Rv0312 Conserved hypothetical proline and threonine rich protein, Mycobacterium tuberculosis

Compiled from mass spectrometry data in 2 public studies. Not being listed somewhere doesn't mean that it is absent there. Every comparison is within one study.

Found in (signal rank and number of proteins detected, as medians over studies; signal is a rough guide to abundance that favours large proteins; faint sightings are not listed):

• cultured cells: no. 1700 of 2600 (1 study)

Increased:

• corramycin (0.125x MIC, 5 d) vs DMSO, in Mycobacterium tuberculosis H37Ra cells grown in 7H9 medium with OADC: 1.8x (n=4)

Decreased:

• acid stress pH 4.5 vs pH 6.5, in cell lysate of Mycobacterium tuberculosis clinical isolate S169 cultures: 2.2x (n=3)